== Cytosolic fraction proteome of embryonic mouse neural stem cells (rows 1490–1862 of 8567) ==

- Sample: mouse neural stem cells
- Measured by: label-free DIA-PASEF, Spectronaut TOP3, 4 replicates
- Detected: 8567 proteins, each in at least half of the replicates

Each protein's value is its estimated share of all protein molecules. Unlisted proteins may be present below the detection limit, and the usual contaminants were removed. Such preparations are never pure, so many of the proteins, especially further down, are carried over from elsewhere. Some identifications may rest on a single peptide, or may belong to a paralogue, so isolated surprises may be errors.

1490. Lrrfip2  110 ppm
1491. Nfs1  110 ppm, annotated in: mitochondrion
1492. Gpx4  110 ppm, annotated in: mitochondrion and cytoplasm
1493. Atp6v1d  110 ppm, annotated in: membrane and cytoplasmic vesicle
1494. Pus7  110 ppm, annotated in: nucleus
1495. Ndufs1  110 ppm, annotated in: mitochondrion
1496. Xpot  110 ppm, annotated in: nucleus and cytoplasm
1497. Anapc1  110 ppm
1498. Chd4  110 ppm, annotated in: nucleus and cytoplasm
1499. Fnta  110 ppm
1500. Nek6  110 ppm, annotated in: cytoplasm and nucleus
1501. Usp4  110 ppm, annotated in: cytoplasm and nucleus
1502. Ppp6r1  110 ppm, annotated in: cytoplasm
1503. Eif2b2  110 ppm, annotated in: cytoplasm and cytosol
1504. Cpsf2  110 ppm, annotated in: nucleus
1505. Eml1  110 ppm, annotated in: cytoplasm and perinuclear region
1506. Chordc1  110 ppm
1507. Irf2bpl  110 ppm, annotated in: nucleus
1508. Eif4g3  110 ppm
1509. Atg4b  110 ppm, annotated in: cytoplasm and cytosol
1510. Kctd15  110 ppm, annotated in: nucleus
1511. Phax  110 ppm, annotated in: nucleus and nucleoplasm
1512. Bysl  110 ppm, annotated in: cytoplasm and nucleus
1513. Atp6v1c1  110 ppm, annotated in: cytoplasmic vesicle and secretory vesicle
1514. Cwc15  110 ppm, annotated in: nucleus
1515. Pak1  110 ppm, annotated in: cytoplasm and cell junction
1516. Vps26b  110 ppm, annotated in: cytoplasm and membrane
1517. Bop1  110 ppm, annotated in: nucleus and nucleolus
1518. Polr2l  110 ppm, annotated in: nucleus and nucleolus
1519. Gys1  110 ppm
1520. Gmppb  110 ppm, annotated in: cytoplasm
1521. Lypla1  110 ppm, annotated in: cytoplasm and cell membrane
1522. Csrp1  110 ppm, annotated in: nucleus
1523. Pgam5  110 ppm, annotated in: mitochondrion
1524. Acat1  110 ppm, annotated in: mitochondrion
1525. Gar1  110 ppm, annotated in: nucleus and nucleolus
1526. Srp68  110 ppm, annotated in: cytoplasm and nucleus
1527. Pak3  110 ppm, annotated in: cytoplasm
1528. Dcaf8  110 ppm, annotated in: nucleus and cytoplasm
1529. Pelo  110 ppm, annotated in: cytoplasm
1530. Nelfa  110 ppm, annotated in: nucleus
1531. Pdha1  110 ppm, annotated in: mitochondrion
1532. Pgpep1  110 ppm, annotated in: cytoplasm
1533. Setd3  100 ppm, annotated in: cytoplasm and nucleus
1534. Frg1  100 ppm, annotated in: nucleus and cajal body
1535. Wdr18  100 ppm, annotated in: nucleus and nucleolus
1536. Gins2  100 ppm, annotated in: nucleus and chromosome
1537. Rbm14  100 ppm, annotated in: nucleus and nucleolus
1538. Nudt2  100 ppm
1539. Hdhd2  100 ppm
1540. Aip  100 ppm, annotated in: cytoplasm
1541. Pcyt1a  100 ppm, annotated in: cytoplasm and cytosol
1542. Tagln3  100 ppm
1543. Atxn2  100 ppm, annotated in: cytoplasm
1544. Bpnt1  100 ppm
1545. Suclg1  100 ppm, annotated in: mitochondrion
1546. Dlst  100 ppm, annotated in: mitochondrion and nucleus
1547. Stau1  100 ppm, annotated in: cytoplasm and rough endoplasmic reticulum
1548. Ndrg3  100 ppm
1549. Ap3s1  100 ppm, annotated in: Golgi and cytoplasmic vesicle membrane
1550. Zcchc3  100 ppm, annotated in: cytoplasm
1551. Myof  100 ppm, annotated in: cell membrane and nucleus
1552. Yap1  100 ppm, annotated in: cytoplasm and nucleus
1553. Akt3  100 ppm, annotated in: nucleus and cytoplasm
1554. Thtpa  100 ppm, annotated in: cytoplasm
1555. Epb41  100 ppm, annotated in: nucleus and cytoplasm
1556. Ciao1  100 ppm, annotated in: cytoplasm
1557. Gtf2e2  100 ppm, annotated in: nucleus
1558. Dynlt1  100 ppm, annotated in: Golgi and cytoplasm
1559. Crnkl1  100 ppm, annotated in: nucleus
1560. Pola2  100 ppm, annotated in: nucleus
1561. Eif3j1  100 ppm, annotated in: cytoplasm
1562. Polr1c  100 ppm, annotated in: nucleus and cytoplasm
1563. Fmr1  100 ppm, annotated in: cytoplasm and cytoplasmic ribonucleoprotein granule
1564. Psmg2  100 ppm, annotated in: nucleus
1565. Otud4  100 ppm, annotated in: cytoplasm and nucleus
1566. Luc7l  100 ppm
1567. Sh3gl1  100 ppm, annotated in: cytoplasm and early endosome membrane
1568. Nploc4  100 ppm, annotated in: cytoplasm and cytosol
1569. Ints11  100 ppm, annotated in: nucleus and cytoplasm
1570. Mettl1  100 ppm, annotated in: nucleus
1571. Tle3  100 ppm, annotated in: nucleus
1572. Nelfb  100 ppm, annotated in: nucleus
1573. Cyfip1  100 ppm, annotated in: cytoplasm and perinuclear region
1574. Lsm3  100 ppm, annotated in: nucleus
1575. Vma22  100 ppm, annotated in: endosome and lysosome
1576. Znrd2  100 ppm, annotated in: cytoplasm
1577. Ash2l  100 ppm, annotated in: nucleus
1578. Limd2  100 ppm, annotated in: cytoplasm and nucleus
1579. Trip12  100 ppm, annotated in: nucleus and nucleoplasm
1580. Pde12  100 ppm, annotated in: mitochondrion
1581. Trir  100 ppm
1582. Dnajb1  100 ppm, annotated in: cytoplasm and nucleus
1583. Cnot10  100 ppm, annotated in: cytoplasm and nucleus
1584. Mien1  100 ppm, annotated in: cytoplasm and cytosol
1585. Utp25  100 ppm, annotated in: nucleus and nucleolus
1586. Csnk1e  100 ppm, annotated in: cytoplasm and nucleus
1587. Ubtf  100 ppm, annotated in: nucleus and nucleolus
1588. Szt2  100 ppm, annotated in: lysosome and peroxisome
1589. Ddx42  100 ppm, annotated in: cytoplasm and nucleus
1590. Stam  100 ppm, annotated in: cytoplasm and early endosome membrane
1591. Cpsf7  100 ppm, annotated in: nucleus and cytoplasm
1592. Exoc4  99 ppm, annotated in: midbody and midbody ring
1593. Ctnnd1  99 ppm, annotated in: cell junction and adherens junction
1594. Wdr48  99 ppm, annotated in: nucleus and cytoplasm
1595. Iqgap2  99 ppm
1596. Cluh  99 ppm, annotated in: cytoplasm and cytoplasmic granule
1597. Pex10  99 ppm, annotated in: peroxisome
1598. Gon4l  99 ppm, annotated in: nucleus
1599. Cnot6l  98 ppm, annotated in: cytoplasm and nucleus
1600. Hgh1  98 ppm
1601. Nif3l1  98 ppm, annotated in: cytoplasm and nucleus
1602. Pdcd10  98 ppm, annotated in: cytoplasm and Golgi
1603. Lsm8  98 ppm, annotated in: nucleus
1604. Tars3  98 ppm, annotated in: cytoplasm and nucleus
1605. Ccdc25  98 ppm, annotated in: cell membrane and endomembrane system
1606. Rab6b  98 ppm, annotated in: Golgi and endoplasmic reticulum
1607. Pacs1  97 ppm, annotated in: Golgi
1608. Wdr5  97 ppm, annotated in: nucleus
1609. Ppig  97 ppm, annotated in: nucleus
1610. Prim1  97 ppm
1611. Mapre2  97 ppm, annotated in: cytoplasm and cytoskeleton
1612. Scamp2  97 ppm, annotated in: Golgi and recycling endosome membrane
1613. Usp15  97 ppm, annotated in: cytoplasm and nucleus
1614. Grwd1  97 ppm, annotated in: nucleus and nucleolus
1615. Pspc1  97 ppm, annotated in: nucleus and nucleolus
1616. Atp1b3  97 ppm, annotated in: apical cell membrane and basolateral cell membrane
1617. Celf1  97 ppm, annotated in: nucleus and cytoplasm
1618. Igf1r  97 ppm, annotated in: cell membrane
1619. Tmed10  96 ppm, annotated in: endoplasmic reticulum and Golgi
1620. Gga1  96 ppm, annotated in: Golgi and endosome membrane
1621. Tbk1  96 ppm, annotated in: cytoplasm
1622. Gbe1  96 ppm
1623. Ncan  96 ppm, annotated in: secreted
1624. Czib  96 ppm
1625. Strip1  96 ppm, annotated in: cytoplasm
1626. Zc2hc1a  96 ppm
1627. Gorasp2  96 ppm, annotated in: Golgi and endoplasmic reticulum
1628. Cul7  96 ppm, annotated in: cytoplasm and cytoskeleton
1629. Ppp1r2  96 ppm
1630. Gfpt1  96 ppm
1631. Ckm  96 ppm, annotated in: cytoplasm
1632. Ndufs2  96 ppm, annotated in: mitochondrion
1633. Cthrc1  95 ppm, annotated in: secreted and extracellular space
1634. Polr2e  95 ppm, annotated in: nucleus and nucleolus
1635. Gnl3  95 ppm, annotated in: nucleus and nucleolus
1636. Snx29  95 ppm
1637. Gse1  95 ppm
1638. Morf4l1  95 ppm, annotated in: nucleus
1639. Nol11  95 ppm, annotated in: nucleus and nucleolus
1640. Cc2d2a  95 ppm, annotated in: cytoplasm and cytoskeleton
1641. Exosc6  95 ppm, annotated in: cytoplasm and nucleus
1642. Rad23a  95 ppm, annotated in: nucleus
1643. Tsen34  95 ppm, annotated in: nucleus and nucleolus
1644. Bud31  95 ppm, annotated in: nucleus
1645. Cacna1e  95 ppm, annotated in: membrane
1646. Mettl16  94 ppm, annotated in: nucleus and cytoplasm
1647. Pdcl3  94 ppm, annotated in: cytoplasm and perinuclear region
1648. Ap3d1  94 ppm, annotated in: cytoplasm and Golgi
1649. Tdrd3  94 ppm, annotated in: cytoplasm and nucleus
1650. Mpped2  94 ppm
1651. Rmi2  94 ppm, annotated in: nucleus
1652. Pelp1  94 ppm, annotated in: nucleus and nucleolus
1653. Klhdc4  94 ppm
1654. Gabpa  94 ppm, annotated in: nucleus
1655. Smn1  94 ppm, annotated in: nucleus and gem
1656. Tial1  94 ppm, annotated in: nucleus and cytoplasm
1657. Isyna1  94 ppm, annotated in: cytoplasm
1658. Edc3  94 ppm, annotated in: cytoplasm and p-body
1659. Ctc1  94 ppm, annotated in: nucleus and chromosome
1660. Wdr89  93 ppm
1661. Hadha  93 ppm, annotated in: mitochondrion
1662. Vps4b  93 ppm, annotated in: late endosome membrane
1663. Skic8  93 ppm, annotated in: nucleus and cytoplasm
1664. Igbp1  93 ppm, annotated in: cytoplasm
1665. Prr14  93 ppm, annotated in: chromosome and nucleus
1666. Phactr4  93 ppm, annotated in: cytoplasm and cell projection
1667. Ubtfl1  93 ppm, annotated in: cytoplasm and nucleus
1668. Nisch  93 ppm, annotated in: cell membrane and cytoplasm
1669. Qrich1  93 ppm, annotated in: nucleus and cytoplasm
1670. Rap1a  93 ppm, annotated in: cell membrane and cell junction
1671. Pitrm1  93 ppm, annotated in: mitochondrion
1672. Npepl1  93 ppm
1673. Stn1  93 ppm, annotated in: nucleus and chromosome
1674. Rbmx2  93 ppm, annotated in: nucleus
1675. Wbp2  92 ppm, annotated in: cytoplasm and nucleus
1676. Ssu72  92 ppm, annotated in: nucleus and cytoplasm
1677. Vta1  92 ppm, annotated in: cytoplasm and endosome membrane
1678. Cyb5b  92 ppm, annotated in: mitochondrion
1679. Xpo4  92 ppm, annotated in: cytoplasm and nucleus
1680. Birc6  92 ppm, annotated in: Golgi and endosome
1681. Nop56  92 ppm, annotated in: nucleus and nucleolus
1682. Flii  92 ppm, annotated in: nucleus and cytoplasm
1683. Srgap2  92 ppm, annotated in: cell membrane and cell projection
1684. Anxa2  92 ppm, annotated in: secreted and extracellular space
1685. Trim33  92 ppm, annotated in: nucleus
1686. Ubl4a  91 ppm, annotated in: cytoplasm and cytosol
1687. Psap  91 ppm, annotated in: secreted and lysosome
1688. Cdc42bpb  91 ppm, annotated in: cytoplasm and cell membrane
1689. Exosc3  91 ppm, annotated in: cytoplasm and nucleus
1690. Smc1a  91 ppm, annotated in: nucleus and chromosome
1691. Acyp1  91 ppm
1692. Pitpna  91 ppm, annotated in: cytoplasm and nucleus
1693. Csnk2a2  91 ppm, annotated in: nucleus and cytoplasm
1694. Ppp1r12a  91 ppm, annotated in: cytoplasm and cytoskeleton
1695. Copg2  91 ppm, annotated in: cytoplasm and cytosol
1696. Rcn1  91 ppm, annotated in: endoplasmic reticulum
1697. Armc10  91 ppm, annotated in: endoplasmic reticulum and mitochondrion
1698. Pde3b  90 ppm, annotated in: membrane
1699. Lsm5  90 ppm, annotated in: nucleus
1700. Ercc6l  90 ppm, annotated in: chromosome and centromere
1701. Gipc1  90 ppm, annotated in: cytoplasm and membrane
1702. Abi2  90 ppm, annotated in: cell projection and lamellipodium
1703. Cwf19l1  90 ppm
1704. Dlat  90 ppm, annotated in: mitochondrion
1705. Nemf  90 ppm, annotated in: cytoplasm and cytosol
1706. Nelfcd  90 ppm, annotated in: nucleus
1707. Pcm1  90 ppm, annotated in: cytoplasm and cytoskeleton
1708. Msh3  90 ppm
1709. Cmtr1  90 ppm, annotated in: nucleus
1710. Nucb1  90 ppm, annotated in: Golgi and cytoplasm
1711. Tk1  90 ppm, annotated in: cytoplasm
1712. Drg2  90 ppm, annotated in: nucleus and cytoplasm
1713. Afg2a  90 ppm, annotated in: cytoplasm and mitochondrion
1714. Srsf9  90 ppm, annotated in: nucleus
1715. Nolc1  90 ppm, annotated in: nucleus and nucleolus
1716. Magi1  90 ppm, annotated in: cytoplasm and cell membrane
1717. Map1a  90 ppm, annotated in: cytoplasm and cytoskeleton
1718. Lrpprc  90 ppm, annotated in: mitochondrion and nucleus
1719. Ppef2  90 ppm
1720. Larp4b  89 ppm, annotated in: cytoplasm and cytosol
1721. Plpbp  89 ppm
1722. Ppp1r9b  89 ppm, annotated in: cytoplasm and cytoskeleton
1723. Immt  89 ppm, annotated in: mitochondrion
1724. Smc3  89 ppm, annotated in: nucleus and chromosome
1725. Mapk14  89 ppm, annotated in: cytoplasm and nucleus
1726. Rpap3  89 ppm
1727. FAM120A  89 ppm, annotated in: cytoplasm and cell membrane
1728. Pdk1  89 ppm, annotated in: mitochondrion
1729. Cdk6  89 ppm, annotated in: cytoplasm and nucleus
1730. Nt5c2  89 ppm, annotated in: cytoplasm and cytosol
1731. Wdhd1  89 ppm, annotated in: nucleus and nucleoplasm
1732. Skt  89 ppm, annotated in: cytoplasm and cytoskeleton
1733. Shoc2  89 ppm, annotated in: cytoplasm and nucleus
1734. Mkln1  89 ppm, annotated in: cytoplasm and cytosol
1735. Pdcd6  89 ppm, annotated in: endoplasmic reticulum and cytoplasmic vesicle
1736. Hmcn1  89 ppm, annotated in: secreted and extracellular space
1737. Naxd  89 ppm, annotated in: mitochondrion
1738. Pdlim1  88 ppm, annotated in: cytoplasm and cytoskeleton
1739. Map2k1  88 ppm, annotated in: cytoplasm and cytoskeleton
1740. Eif1  88 ppm, annotated in: cytoplasm
1741. Cep131  88 ppm, annotated in: cytoplasm and cytoskeleton
1742. Csrp2  88 ppm, annotated in: nucleus
1743. Rrp1  88 ppm, annotated in: nucleus and nucleolus
1744. Nelfe  88 ppm, annotated in: nucleus and chromosome
1745. Slc2a1  88 ppm, annotated in: cell membrane and photoreceptor inner segment
1746. Trmt1l  88 ppm, annotated in: nucleus and nucleolus
1747. Kif21b  88 ppm, annotated in: cytoplasm and cytoskeleton
1748. Zpr1  88 ppm, annotated in: nucleus and cytoplasm
1749. Cnot9  88 ppm, annotated in: nucleus and cytoplasm
1750. Eri3  88 ppm
1751. Polr2f  87 ppm, annotated in: nucleus and nucleolus
1752. Ccdc22  87 ppm, annotated in: endosome and cytoplasm
1753. Ssbp3  87 ppm, annotated in: nucleus
1754. Uck2  87 ppm
1755. Mapk12  87 ppm, annotated in: cytoplasm and nucleus
1756. Bpgm  87 ppm
1757. Ube2h  87 ppm
1758. Erc1  87 ppm, annotated in: cytoplasm and cytoskeleton
1759. Noxa1  87 ppm, annotated in: cytoplasm and cell membrane
1760. Coasy  87 ppm, annotated in: cytoplasm and mitochondrion
1761. Epb41l3  87 ppm, annotated in: cytoplasm and cytoskeleton
1762. Gss  87 ppm
1763. Cdk9  87 ppm, annotated in: nucleus and cytoplasm
1764. Dctn6  86 ppm, annotated in: cytoplasm and cytoskeleton
1765. U2af1  86 ppm, annotated in: nucleus
1766. Nop58  86 ppm, annotated in: nucleus and nucleolus
1767. Nubp2  86 ppm, annotated in: nucleus and cytoplasm
1768. Setdb1  86 ppm, annotated in: nucleus and chromosome
1769. Zcchc8  86 ppm, annotated in: nucleus and nucleoplasm
1770. Clint1  86 ppm, annotated in: cytoplasm and perinuclear region
1771. Pde6d  86 ppm, annotated in: cytoplasm and cytosol
1772. Elp5  86 ppm, annotated in: nucleus and cytoplasm
1773. Upf2  86 ppm, annotated in: cytoplasm and perinuclear region
1774. Rbm42  86 ppm, annotated in: nucleus and cytoplasm
1775. Klhl22  86 ppm, annotated in: cytoplasm and cytosol
1776. Palm  85 ppm, annotated in: cell membrane and cell projection
1777. Ttc27  85 ppm
1778. Prp4k  85 ppm, annotated in: nucleus and chromosome
1779. Ubl7  85 ppm
1780. Prune1  85 ppm, annotated in: cytoplasm and nucleus
1781. Rhbdd1  85 ppm, annotated in: endoplasmic reticulum and mitochondrion
1782. Exosc10  85 ppm, annotated in: cytoplasm and nucleus
1783. Atp5pb  85 ppm, annotated in: mitochondrion
1784. Spag7  85 ppm, annotated in: nucleus
1785. Cnot2  85 ppm, annotated in: cytoplasm and nucleus
1786. Sufu  85 ppm, annotated in: cytoplasm and nucleus
1787. Carnmt1  85 ppm, annotated in: cytoplasm and cytosol
1788. Tubgcp2  85 ppm, annotated in: cytoplasm and cytoskeleton
1789. Efl1  85 ppm
1790. Otud6b  85 ppm
1791. Irf2bp1  85 ppm, annotated in: nucleus
1792. Hmbs  85 ppm, annotated in: cytoplasm and cytosol
1793. Maco1  84 ppm, annotated in: rough endoplasmic reticulum membrane and nucleus
1794. Acaa2  84 ppm, annotated in: mitochondrion
1795. Prpf38a  84 ppm, annotated in: nucleus
1796. Snrpc  84 ppm, annotated in: nucleus
1797. Rnf20  84 ppm, annotated in: nucleus
1798. Nme7  84 ppm, annotated in: cytoplasm and cytoskeleton
1799. Cth  84 ppm, annotated in: cytoplasm
1800. Pycr2  84 ppm, annotated in: cytoplasm and mitochondrion
1801. Nob1  84 ppm, annotated in: nucleus
1802. Epha4  84 ppm, annotated in: cell membrane and cell projection
1803. Phf5a  84 ppm, annotated in: nucleus
1804. Mtor  84 ppm, annotated in: lysosome and endoplasmic reticulum
1805. Tsr2  84 ppm
1806. Sod2  84 ppm, annotated in: mitochondrion
1807. Prmt7  84 ppm, annotated in: cytoplasm and cytosol
1808. Mthfd1l  84 ppm, annotated in: mitochondrion
1809. Spidr  84 ppm, annotated in: nucleus
1810. Lims1  84 ppm, annotated in: cell junction and focal adhesion
1811. Fahd1  84 ppm, annotated in: mitochondrion and cytoplasm
1812. Mn1  84 ppm, annotated in: nucleus
1813. Ttc4  83 ppm, annotated in: nucleus and nucleoplasm
1814. Ndufb10  83 ppm, annotated in: mitochondrion
1815. Cyb5r3  83 ppm, annotated in: endoplasmic reticulum and mitochondrion
1816. Nsf  83 ppm, annotated in: cytoplasm
1817. Myo1b  83 ppm
1818. Sra1  83 ppm, annotated in: nucleus and cytoplasm
1819. Atp2a2  83 ppm, annotated in: endoplasmic reticulum and sarcoplasmic reticulum membrane
1820. Ndrg2  83 ppm, annotated in: cytoplasm and perinuclear region
1821. Chmp1a  83 ppm, annotated in: cytoplasm and endosome membrane
1822. Ldb1  83 ppm, annotated in: nucleus
1823. Plk1  83 ppm, annotated in: nucleus and chromosome
1824. Smu1  83 ppm, annotated in: cytoplasm and nucleus
1825. Ptpn2  83 ppm, annotated in: endoplasmic reticulum and nucleus
1826. Nudt16l1  83 ppm, annotated in: nucleus
1827. Dock7  82 ppm, annotated in: cell projection and axon
1828. Acads  82 ppm, annotated in: mitochondrion
1829. Saal1  82 ppm, annotated in: nucleus
1830. Sord  82 ppm, annotated in: mitochondrion and cell projection
1831. Chchd2  82 ppm, annotated in: nucleus and mitochondrion
1832. Uqcrb  82 ppm, annotated in: mitochondrion
1833. Nufip2  82 ppm, annotated in: nucleus and cytoplasm
1834. Ccdc12  82 ppm
1835. Stx12  82 ppm, annotated in: endosome membrane and Golgi
1836. Gid8  82 ppm, annotated in: cytoplasm and nucleus
1837. Pip4k2b  81 ppm, annotated in: endoplasmic reticulum and cell membrane
1838. Acin1  81 ppm, annotated in: nucleus and nucleoplasm
1839. Ppm1a  81 ppm, annotated in: nucleus and cytoplasm
1840. Aspscr1  81 ppm, annotated in: endomembrane system and endoplasmic reticulum
1841. Fermt2  81 ppm, annotated in: cytoplasm and cell cortex
1842. Csnk1d  81 ppm, annotated in: cytoplasm and nucleus
1843. Srp54  81 ppm, annotated in: nucleus and cytoplasm
1844. Mapk1ip1l  81 ppm
1845. Dcun1d5  81 ppm, annotated in: nucleus and cytoplasm
1846. Egln1  81 ppm, annotated in: cytoplasm and nucleus
1847. Vps26a  81 ppm, annotated in: cytoplasm and endosome membrane
1848. Rrp9  81 ppm, annotated in: nucleus and nucleolus
1849. Rab5a  81 ppm, annotated in: cell membrane and early endosome membrane
1850. Bacc1  81 ppm, annotated in: nucleus
1851. Cdk5  81 ppm, annotated in: nucleus and cytoplasm
1852. Rabgap1  81 ppm, annotated in: cytoplasm and cytosol
1853. Aldh16a1  80 ppm
1854. Ctdp1  80 ppm, annotated in: nucleus and cytoplasm
1855. Eif2b1  80 ppm, annotated in: cytoplasm and cytosol
1856. Xab2  80 ppm, annotated in: nucleus
1857. Igf2r  80 ppm, annotated in: Golgi and endosome membrane
1858. Rabl6  80 ppm, annotated in: nucleus and cytoplasm
1859. Tdp1  80 ppm, annotated in: nucleus and cytoplasm
1860. Paf1  80 ppm, annotated in: nucleus
1861. Tomm34  80 ppm, annotated in: cytoplasm and mitochondrion
1862. Rnps1  80 ppm, annotated in: nucleus and cytoplasm